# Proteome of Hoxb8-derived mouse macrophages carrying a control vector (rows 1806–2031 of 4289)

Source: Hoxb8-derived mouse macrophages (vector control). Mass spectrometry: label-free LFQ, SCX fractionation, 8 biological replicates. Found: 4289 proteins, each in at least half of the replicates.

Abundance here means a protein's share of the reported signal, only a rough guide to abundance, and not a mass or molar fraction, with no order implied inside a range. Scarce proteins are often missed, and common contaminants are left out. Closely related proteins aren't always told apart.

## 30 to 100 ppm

| gene | accession |
| --- | --- |
| Aacs | Q9D2R0 |
| Aak1 | Q3UHJ0 |
| Acat2 | Q8CAY6 |
| Acsl5 | Q8JZR0 |
| Actl6a | Q9Z2N8 |
| Adam10 | O35598 |
| Adsl | P54822 |
| Agfg1 | Q8K2K6 |
| Ankfy1 | Q810B6 |
| Ap1s2 | Q9DB50 |
| Apmap | Q9D7N9 |
| Armc10 | Q9D0L7 |
| Arsg | Q3TYD4 |
| Atad3a | Q925I1 |
| Atp13a1 | Q9EPE9 |
| Atp1a3 | Q6PIC6 |
| Atrx | Q61687 |
| Aup1 | P70295 |
| Basp1 | Q91XV3 |
| Baz1a | O88379 |
| Bmp2k | Q91Z96 |
| Bpnt1 | Q9Z0S1 |
| Brcc3 | P46737 |
| Camk2g | Q923T9 |
| Cd300lf | Q6SJQ7 |
| Cdc27 | A2A6Q5 |
| Cdc5l | Q6A068 |
| Cdca8 | Q8BHX3 |
| Cdk1 | P11440 |
| Cep170 | Q6A065 |
| Cherp | Q8CGZ0 |
| Chmp3 | Q9CQ10 |
| Clcn7 | O70496 |
| Cln5 | Q3UMW8 |
| Clptm1 | Q8VBZ3 |
| Cnpy4 | Q8BQ47 |
| Cog5 | Q8C0L8 |
| Copg2 | Q9QXK3 |
| Cops7a | Q9CZ04 |
| Csnk2a2 | O54833 |
| Ctbp2 | P56546 |
| Ctnnd1 | P30999 |
| Cul1 | Q9WTX6 |
| Cul2 | Q9D4H8 |
| Cwc27 | Q3TKY6 |
| Cyba | Q61462 |
| Cyp20a1 | Q8BKE6 |
| Dbt | P53395 |
| Dcps | Q9DAR7 |
| Dctn5 | Q9QZB9 |
| Ddb1 | Q3U1J4 |
| Ddx39a | Q8VDW0 |
| Dennd4c | A6H8H2 |
| Dhrs3 | O88876 |
| Diaph3 | Q9Z207 |
| Dnaja3 | Q99M87 |
| Dnmt1 | P13864 |
| Dock1 | Q8BUR4 |
| Dync1li2 | Q6PDL0 |
| Ecpas | Q6PDI5 |
| Eif2ak2 | Q03963 |
| Eif2s3y | Q9Z0N2 |
| Eif3f | Q9DCH4 |
| Eif4ebp1 | Q60876 |
| Emc3 | Q99KI3 |
| Exoc1 | Q8R3S6 |
| Exoc2 | Q9D4H1 |
| Fam98b | Q80VD1 |
| Fcho2 | Q3UQN2 |
| Fndc3a | Q8BX90 |
| FRRS1 | Q8K385 |
| Fubp3 | A2AJ72 |
| Gfm1 | Q8K0D5 |
| Git2 | E9PVA6 |
| Gna13 | P27601 |
| Grhpr | Q91Z53 |
| Hccs | P53702 |
| Hmga1 | P17095 |
| Hook3 | Q8BUK6 |
| Ilf2 | Q9CXY6 |
| Ilvbl | Q8BU33 |
| Itgb3 | O54890 |
| Itsn1 | Q9Z0R4 |
| Kif13b | A0A286YCV9 |
| Larp1 | Q6ZQ58 |
| Lbr | Q3U9G9 |
| Ldlrap1 | Q8C142 |
| Lnpk | Q7TQ95 |
| Lrrc25 | Q8K1T1 |
| Lsm4 | Q9QXA5 |
| Lst1 | O08843 |
| Magoh/Magohb | P61327 |
| Map1s | Q8C052 |
| Mccc1 | Q99MR8 |
| Mcm3 | P25206 |
| Mcm7 | Q61881 |
| Memo1 | Q91VH6 |
| Mien1 | Q9CQ86 |
| Mob1a/Mob1b | Q921Y0 |
| Mpdu1 | Q9R0Q9 |
| Mri1 | Q9CQT1 |
| Mrpl1 | Q99N96 |
| Mrpl27 | Q99N92 |
| Mrpl47 | Q8K2Y7 |
| Mrpl55 | Q9CZ83 |
| Msr1 | P30204 |
| Mtarc2 | Q922Q1 |
| Mthfsl | L7N466 |
| Naa15 | Q80UM3 |
| Nav2 | E9Q842 |
| Nbeal1 | E9PYP2 |
| Ndufa5 | Q9CPP6 |
| Ndufa6 | Q9CQZ5 |
| Ndufaf2 | Q59J78 |
| Ndufaf4 | Q9D1H6 |
| Ndufb5 | Q9CQH3 |
| Ndufb8 | Q9D6J5 |
| Necap2 | Q9D1J1 |
| Nek7 | Q9ES74 |
| Nhp2 | Q9CRB2 |
| Nmes1 | Q810Q5 |
| Nop58 | Q6DFW4 |
| Npepl1 | Q6NSR8 |
| Nsun2 | Q1HFZ0 |
| Nt5c2 | Q3V1L4 |
| Numb | Q9QZS3 |
| Nup205 | B9EJ54 |
| Nup93 | Q8BJ71 |
| Nxf1 | Q99JX7 |
| Ostc | Q78XF5 |
| Oxsr1 | Q6P9R2 |
| Parp14 | Q2EMV9 |
| Pctp | P53808 |
| Pdxdc1 | Q99K01 |
| Pex14 | Q9R0A0 |
| Pex19 | Q8VCI5 |
| Phpt1 | Q9DAK9 |
| Pilra | Q2YFS3 |
| Pin1 | Q9QUR7 |
| Plekha2 | Q9ERS5 |
| Pmpca | Q9DC61 |
| Pold2 | O35654 |
| Pon3 | Q62087 |
| Ppih | Q9D868 |
| Ppm1g | Q61074 |
| Ppp1r7 | Q3UM45 |
| Ppp2r5d | Q91V89 |
| Ppp6r1 | Q7TSI3 |
| Ppp6r3 | Q922D4 |
| Prkaa1 | Q5EG47 |
| Prpf4 | Q9DAW6 |
| Prpf40a | Q9R1C7 |
| Prune1 | Q8BIW1 |
| Ptp4a2/Ptp4a1 | O70274 |
| Ptpn18 | Q61152 |
| Ptpn23 | Q6PB44 |
| Ptpra | P18052 |
| Pts | Q9R1Z7 |
| Purb | O35295 |
| Rab5a | Q9CQD1 |
| Ranbp2 | Q9ERU9 |
| Rbm17 | Q8JZX4 |
| Rbm25 | B2RY56 |
| Rbm39 | Q8VH51 |
| Rbx1 | P62878 |
| Rer1 | Q9CQU3 |
| Rnf114 | Q9ET26 |
| Rpe | Q8VEE0 |
| Rpl22l1 | Q9D7S7 |
| Rps6ka3 | P18654 |
| Rrm1 | P07742 |
| Rufy3 | Q9D394 |
| Sash3 | Q8K352 |
| Scaf4 | Q7TSH6 |
| Scyl1 | Q9EQC5 |
| Sec24d | Q6NXL1 |
| Sephs1 | Q8BH69 |
| Septin6 | Q9R1T4 |
| Serpinb9 | O08797 |
| Sltm | Q8CH25 |
| Smc1a | Q9CU62 |
| Snap47 | Q8R570 |
| Snrpb2 | Q9CQI7 |
| Snw1 | Q9CSN1 |
| Snx27 | Q3UHD6 |
| Spr | Q64105 |
| Srm | Q64674 |
| Srp9 | P49962 |
| Srsf11 | Q3UIX4 |
| Srsf7 | Q8BL97 |
| Srxn1 | Q9D975 |
| Ssrp1 | Q08943 |
| Stam | P70297 |
| Stim1 | P70302 |
| Sumo1 | P63166 |
| Supt5h | O55201 |
| Tbc1d10b | Q8BHL3 |
| Tbl1xr1 | Q8BHJ5 |
| Tex264 | E9Q137 |
| Tfip11 | Q9ERA6 |
| Thumpd1 | Q99J36 |
| Timm44 | O35857 |
| Tiprl | Q8BH58 |
| Tmed2 | Q9R0Q3 |
| Tmed7 | E9Q7G1 |
| Tmx1 | Q8VBT0 |
| Tpm1 | G5E8R1 |
| Trappc6b | Q9D289 |
| Txlna | Q6PAM1 |
| Uba6 | Q8C7R4 |
| Ube2j1 | Q9JJZ4 |
| Uprt | B1AVZ0 |
| Use1 | Q9CQ56 |
| Usp4 | P35123 |
| Utp20 | Q5XG71 |
| Vps25 | Q9CQ80 |
| Vps36 | Q91XD6 |
| Vps39 | Q8R5L3 |
| Vps41 | Q5KU39 |
| Washc5 | Q8C2E7 |
| Wbp11 | Q923D5 |
| Wdhd1 | P59328 |
| Zc3h15 | Q3TIV5 |
| Znf207 | Q9JMD0 |
| Znfx1 | Q8R151 |
| Zyg11b | Q3UFS0 |